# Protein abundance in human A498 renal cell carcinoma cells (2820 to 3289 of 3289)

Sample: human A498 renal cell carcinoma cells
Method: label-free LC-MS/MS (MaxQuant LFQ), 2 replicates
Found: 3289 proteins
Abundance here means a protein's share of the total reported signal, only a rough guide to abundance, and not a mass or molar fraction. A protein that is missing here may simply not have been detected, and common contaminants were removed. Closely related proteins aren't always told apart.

COL3A1: 5.7 ppm; PRKAR2A: 5.7 ppm; THOC3: 5.7 ppm; CCS: 5.6 ppm; SBNO1/SBNO2: 5.6 ppm; MLF2: 5.6 ppm; ESF1: 5.6 ppm; TMEM9: 5.6 ppm; IGFBP7: 5.6 ppm.
PURA: 5.6 ppm; MSMO1: 5.6 ppm; ARMCX3: 5.6 ppm; TMED4: 5.6 ppm; PPP4R2: 5.6 ppm; COA6: 5.6 ppm; YIPF5: 5.6 ppm; MTR: 5.6 ppm; ALG2: 5.6 ppm.
FRYL: 5.5 ppm; DNAAF5: 5.5 ppm; PPP2R1B: 5.5 ppm; CERT1: 5.5 ppm; RNF181: 5.5 ppm; UBFD1: 5.4 ppm; CCZ1/CCZ1B: 5.4 ppm; DHX36: 5.4 ppm; NOC4L: 5.4 ppm.
ZC3HAV1L: 5.4 ppm; ZC3H4: 5.4 ppm; FAHD2A/FAHD2B: 5.4 ppm; SCAF8: 5.4 ppm; HS2ST1: 5.4 ppm; QRICH1: 5.4 ppm; HRAS: 5.4 ppm; LAS1L: 5.4 ppm; ATXN2: 5.4 ppm.
RNF2: 5.3 ppm; DRAP1: 5.3 ppm; NUDCD2: 5.3 ppm; EHBP1: 5.3 ppm; PTER: 5.3 ppm; SS18: 5.3 ppm; TIMM10: 5.3 ppm; MPI: 5.3 ppm; GNB4: 5.3 ppm.
TIMM17A: 5.3 ppm; CDC73: 5.2 ppm; ITGB5: 5.2 ppm; CBS: 5.2 ppm; ANKRD13A/ANKRD13D: 5.2 ppm; TAOK1: 5.2 ppm; CARMIL1: 5.2 ppm; AUP1: 5.2 ppm; ABCB1: 5.2 ppm.
POLR2I: 5.2 ppm; PRRC2A: 5.1 ppm; POLD2: 5.1 ppm; GCA: 5.1 ppm; KIAA2013: 5.1 ppm; OSBPL11: 5.1 ppm; COX20: 5.1 ppm; STAT5B: 5.1 ppm; TMF1: 5.1 ppm.
GPR107: 5.1 ppm; RFTN1: 5 ppm; MICOS13: 5 ppm; CISD1: 5 ppm; ASF1B: 5 ppm; HEATR3: 5 ppm; SCAMP4: 5 ppm; TDP2: 5 ppm; ATG16L1: 5 ppm.
PPIL4: 5 ppm; PEF1: 5 ppm; SMN1: 5 ppm; POLD1: 4.9 ppm; LSS: 4.9 ppm; PITHD1: 4.9 ppm; CYB5R1: 4.9 ppm; RND3: 4.9 ppm; COG6: 4.9 ppm.
ABCB6: 4.9 ppm; NELFB: 4.9 ppm; CDK11A/CDK11B: 4.9 ppm; PRRC2B: 4.8 ppm; GPAT3: 4.8 ppm; INPPL1: 4.8 ppm; GYS1/GYS2: 4.8 ppm; RAD50: 4.8 ppm; TOP2B: 4.8 ppm.
ITGA2: 4.7 ppm; DNAJB6/DNAJB3/DNAJB8/…: 4.7 ppm; RAPH1: 4.7 ppm; MTA1: 4.7 ppm; EMC7: 4.7 ppm; SORCS2: 4.7 ppm; LTN1: 4.7 ppm; EIPR1: 4.7 ppm; PAPOLA/PAPOLB/PAPOLG: 4.7 ppm.
VPS25: 4.7 ppm; LAMA5/LAMA3: 4.7 ppm; EXOSC3: 4.6 ppm; TNFRSF12A: 4.6 ppm; ZNFX1: 4.6 ppm; ARL2: 4.6 ppm; ATG7: 4.6 ppm; RRAGA/RRAGB: 4.6 ppm; ALDH1L2/ALDH1L1: 4.6 ppm.
SPG21: 4.6 ppm; NCDN: 4.5 ppm; WASH3P/WASH2P/WASHC1/…: 4.5 ppm; TMEM11: 4.5 ppm; SIGMAR1: 4.5 ppm; MAZ: 4.5 ppm; CLN6: 4.5 ppm; C8orf82: 4.4 ppm; TAPBP: 4.4 ppm.
TRIM21: 4.4 ppm; NDUFA12: 4.4 ppm; OCC1: 4.4 ppm; IMPA2: 4.4 ppm; KCTD10/SGK2/TNFAIP1/…: 4.4 ppm; PARN: 4.4 ppm; LMCD1: 4.4 ppm; PREB: 4.4 ppm; CEP55: 4.4 ppm.
TATDN1: 4.4 ppm; SLC12A2: 4.3 ppm; PLSCR1: 4.3 ppm; SLC6A6: 4.3 ppm; MBP: 4.3 ppm; IL6ST: 4.3 ppm; CD320: 4.3 ppm; PURB: 4.3 ppm; PKMYT1: 4.3 ppm.
MRPS11: 4.3 ppm; LNPEP: 4.3 ppm; MRE11: 4.3 ppm; SDSL: 4.3 ppm; LUC7L: 4.2 ppm; OTUD6B: 4.2 ppm; GPRC5B: 4.2 ppm; LARP7: 4.2 ppm; POLR1E: 4.2 ppm.
TPRKB: 4.2 ppm; ERI1: 4.2 ppm; CYP1B1: 4.2 ppm; LTV1: 4.2 ppm; NUP58: 4.2 ppm; IFI44: 4.2 ppm; C11orf54: 4.1 ppm; CSRP2: 4.1 ppm; FAM114A2: 4.1 ppm.
STING1: 4.1 ppm; XRCC1: 4.1 ppm; USP8: 4.1 ppm; CIT: 4.1 ppm; OTULIN: 4.1 ppm; TKFC: 4.1 ppm; OASL: 4.1 ppm; EXOSC9: 4.1 ppm; NFXL1: 4.1 ppm.
RCC1L: 4 ppm; GABPA: 4 ppm; GLIPR2: 4 ppm; WAPL: 4 ppm; RELL1: 4 ppm; LY75: 4 ppm; HOMER3: 4 ppm; FRMD8: 4 ppm; ARHGEF10: 4 ppm.
SMTN: 4 ppm; KRI1: 4 ppm; ABCC4: 4 ppm; ITPK1: 4 ppm; PDZK1IP1: 3.9 ppm; AMFR: 3.9 ppm; PPP1R9B: 3.9 ppm; CD99L2: 3.9 ppm; LEO1: 3.9 ppm.
TRAF1: 3.9 ppm; CUTC: 3.9 ppm; SUN1: 3.8 ppm; TANC1: 3.8 ppm; WDR11: 3.8 ppm; MRPL40: 3.8 ppm; YIPF3: 3.8 ppm; TMED5: 3.8 ppm; SRPK2/SRPK3: 3.8 ppm.
ERC1/ERC2: 3.8 ppm; NT5DC3: 3.8 ppm; FNTA: 3.7 ppm; MRRF: 3.7 ppm; NFS1: 3.7 ppm; AAR2: 3.7 ppm; MLPH: 3.7 ppm; PHF14: 3.7 ppm; THOC6: 3.7 ppm.
SPAG5: 3.7 ppm; LRRFIP2: 3.7 ppm; HELLS: 3.7 ppm; LACTB: 3.7 ppm; NCAPG2: 3.7 ppm; ARRB1: 3.7 ppm; EFNB1: 3.7 ppm; ALAD: 3.7 ppm; XRCC4: 3.7 ppm.
HCCS: 3.6 ppm; SUGP2: 3.6 ppm; COQ9: 3.6 ppm; KNTC1: 3.6 ppm; MAN2A1/MAN2A2: 3.6 ppm; KLC2: 3.6 ppm; CCDC88A: 3.6 ppm; WASHC4: 3.6 ppm; RNF14: 3.6 ppm.
APPL1: 3.5 ppm; CDC16: 3.5 ppm; DEGS1: 3.5 ppm; TTC38: 3.5 ppm; RAD18: 3.5 ppm; MYLK: 3.4 ppm; MRPL55: 3.4 ppm; TBC1D10A: 3.4 ppm; TMA7: 3.4 ppm.
TSPO: 3.4 ppm; VAV2: 3.4 ppm; FPGS: 3.4 ppm; SENP3: 3.4 ppm; PARVB: 3.4 ppm; ZC3H7B: 3.4 ppm; POLR2G: 3.4 ppm; CARS2: 3.4 ppm; METTL16: 3.4 ppm.
GOLGA4: 3.3 ppm; XPO6: 3.3 ppm; MRPS18A: 3.3 ppm; DHRS7B: 3.3 ppm; NUDT3: 3.3 ppm; RUSF1: 3.3 ppm; CC2D1A: 3.3 ppm; SPECC1L: 3.3 ppm; RBM42: 3.3 ppm.
WIPI2: 3.3 ppm; DLGAP4: 3.3 ppm; TRADD: 3.3 ppm; COL4A1/COL4A5: 3.3 ppm; MAP2K4: 3.3 ppm; MICAL3: 3.3 ppm; DAXX: 3.3 ppm; ARHGEF6: 3.3 ppm; APTX: 3.2 ppm.
CCDC43: 3.2 ppm; TNC: 3.2 ppm; EED: 3.2 ppm; TSC22D2/TSC22D3/TSC22D4: 3.2 ppm; ARID1A: 3.2 ppm; CCNK: 3.2 ppm; CDC37L1: 3.2 ppm; ABCA1: 3.2 ppm; OSBPL10: 3.2 ppm.
RB1CC1: 3.2 ppm; DDX41: 3.2 ppm; TRIM32: 3.2 ppm; SETD3: 3.2 ppm; SPATS2: 3.1 ppm; NCS1: 3.1 ppm; GFM2: 3.1 ppm; PNKP: 3.1 ppm; INTS3: 3.1 ppm.
ANKMY2: 3.1 ppm; ACOX1: 3.1 ppm; WDR33: 3.1 ppm; ANKRD39: 3.1 ppm; FNBP1: 3.1 ppm; NCOR2: 3.1 ppm; YJU2: 3.1 ppm; GCC2: 3.1 ppm; GADD45GIP1: 3.1 ppm.
WDR55: 3.1 ppm; SRFBP1: 3 ppm; PI4K2A: 3 ppm; VPS50: 3 ppm; DENND4C: 3 ppm; CTU2: 3 ppm; CUX1: 3 ppm; IREB2: 2.9 ppm; FRG1: 2.9 ppm.
CDC23: 2.9 ppm; SELENOI: 2.9 ppm; GHDC: 2.9 ppm; POLR1H: 2.9 ppm; MINK1: 2.9 ppm; SRPRA: 2.9 ppm; CETN2/CETN1: 2.9 ppm; USP36: 2.9 ppm; XPR1: 2.9 ppm.
MARK2: 2.8 ppm; IRAK1: 2.8 ppm; PPP1R10: 2.8 ppm; SGK2: 2.8 ppm; KLHL13/KLHL9: 2.8 ppm; KCTD9: 2.8 ppm; NCAM1: 2.8 ppm; ZFAND6: 2.8 ppm; SLC44A1: 2.8 ppm.
RNASEH2A: 2.7 ppm; RASA1: 2.7 ppm; KIF3C/KIF3B: 2.7 ppm; CCNH: 2.7 ppm; MED29: 2.7 ppm; TBC1D9B: 2.7 ppm; KCNAB2: 2.7 ppm; UBAP1: 2.7 ppm; NVL: 2.6 ppm.
IMP4: 2.6 ppm; ANAPC5: 2.6 ppm; VPS26B: 2.6 ppm; IFT25: 2.6 ppm; ERCC2: 2.6 ppm; MMAB: 2.6 ppm; PAG1: 2.6 ppm; RUNX2/RUNX3: 2.6 ppm; TNFSF9: 2.5 ppm.
TRAPPC2L: 2.5 ppm; ANKHD1: 2.5 ppm; VLDLR: 2.5 ppm; ZMYM3: 2.5 ppm; PFKFB3: 2.5 ppm; PHACTR4: 2.5 ppm; UEVLD: 2.4 ppm; TMEM30A/TMEM30B: 2.4 ppm; SVIL: 2.4 ppm.
TRIP4: 2.4 ppm; MAP7D2: 2.3 ppm; MAN1B1: 2.3 ppm; ABCC2: 2.3 ppm; ELMO2: 2.3 ppm; SNTB1: 2.3 ppm; SMYD2: 2.3 ppm; UBXN7: 2.3 ppm; CAMSAP2: 2.3 ppm.
CNPY3: 2.3 ppm; TNFRSF1A: 2.3 ppm; MTMR6: 2.3 ppm; PUM2: 2.3 ppm; ERCC3: 2.3 ppm; NUSAP1: 2.2 ppm; SPIN1/SPIN3/SPIN2B/…: 2.2 ppm; F13A1/EPB42: 2.2 ppm; ALKBH5: 2.2 ppm.
PLEKHF1: 2.2 ppm; GOLGA5: 2.2 ppm; VIRMA: 2.2 ppm; REPIN1: 2.2 ppm; DCUN1D3: 2.2 ppm; AMOTL2: 2.2 ppm; VRK2: 2.1 ppm; ECT2: 2.1 ppm; ATG13: 2.1 ppm.
STBD1: 2.1 ppm; TTF2: 2.1 ppm; CLCC1: 2.1 ppm; DYRK1A/DYRK1B: 2.1 ppm; ZFYVE16: 2.1 ppm; RICTOR: 2.1 ppm; AURKA: 2.1 ppm; IGSF3: 2.1 ppm; GPATCH8/ZNF804A/ZNF804B: 2.1 ppm.
EXOC8: 2 ppm; IFI44L: 2 ppm; PKN1: 2 ppm; PMS2P11: 2 ppm; STX5: 2 ppm; PRKAR1B: 2 ppm; MICALL2: 2 ppm; CWC22: 2 ppm; DIAPH2: 1.9 ppm.
RHBDF2: 1.9 ppm; KANK2: 1.9 ppm; ITIH5: 1.9 ppm; CDC34: 1.9 ppm; MTSS2: 1.8 ppm; PIPSL: 1.8 ppm; ARHGAP12: 1.8 ppm; DNASE2: 1.8 ppm; RSRC2: 1.8 ppm.
IPO13: 1.8 ppm; WDR81: 1.8 ppm; ZDHHC13: 1.8 ppm; XPNPEP3: 1.8 ppm; CHAMP1: 1.7 ppm; BORCS6: 1.7 ppm; CHUK: 1.7 ppm; CKAP2: 1.7 ppm; ITPRID2: 1.7 ppm.
AIDA: 1.7 ppm; USP19: 1.7 ppm; DOCK10: 1.7 ppm; PDPK1/PDPK2P: 1.7 ppm; RCHY1: 1.6 ppm; SPRYD7: 1.6 ppm; ITM2C: 1.6 ppm; VPS45: 1.6 ppm; WASHC3: 1.5 ppm.
TMED1: 1.5 ppm; LDAH: 1.5 ppm; SLC4A7: 1.5 ppm; ABT1: 1.5 ppm; UBQLN2: 1.5 ppm; PPIP5K2: 1.5 ppm; DTX2: 1.5 ppm; LRRC8E: 1.5 ppm; MAP4K3/MAP4K5: 1.5 ppm.
SP3: 1.5 ppm; ELMOD2: 1.5 ppm; RAB20: 1.4 ppm; RABL2B/RABL2A: 1.4 ppm; FBXO3: 1.4 ppm; LRRC8D: 1.4 ppm; NFKBIB: 1.3 ppm; FLAD1: 1.3 ppm; NAT14: 1.3 ppm.
TTI2: 1.3 ppm; MALSU1: 1.3 ppm; KCNMA1: 1.3 ppm; PTPRS/PTPRD: 1.3 ppm; RWDD4: 1.2 ppm; ZFAND2B: 1.2 ppm; DAPK1: 1.2 ppm; ATP13A3: 1.2 ppm; CPEB4/CPEB2/CPEB3: 1.2 ppm.
ALS2: 1.2 ppm; TACC2: 1.2 ppm; DOCK5: 1.2 ppm; COPZ2: 1.1 ppm; TRIM38: 1.1 ppm; WDR62: 1.1 ppm; ANTXR1: 1.1 ppm; GOLM2: 1.1 ppm; ZNF281: 1 ppm.
TPRN: 1 ppm; ANAPC16: 1 ppm; BRPF3/BRPF1: 1 ppm; NADK2: 1 ppm; MAP1A: 1 ppm; GJA1: 0.99 ppm; STX6: 0.96 ppm; UBE2Q1: 0.92 ppm; SP110: 0.92 ppm.
IKBKB: 0.91 ppm; COG8: 0.88 ppm; DAGLB: 0.88 ppm; RNF31: 0.84 ppm; ZC2HC1A: 0.83 ppm; METTL5: 0.83 ppm; COG5: 0.82 ppm; DNAJC17: 0.76 ppm; GNB1L: 0.75 ppm.
PTAR1: 0.68 ppm; DNAJC6: 0.58 ppm; ADO: 0.52 ppm; CDR2L: 0.5 ppm; HUS1: 0.44 ppm; PRUNE1: 0.43 ppm; STX16: 0.4 ppm; SCRN3: 0.32 ppm; TASOR: 0.24 ppm.
LIMK2: 0.21 ppm; SNUPN: 0.14 ppm.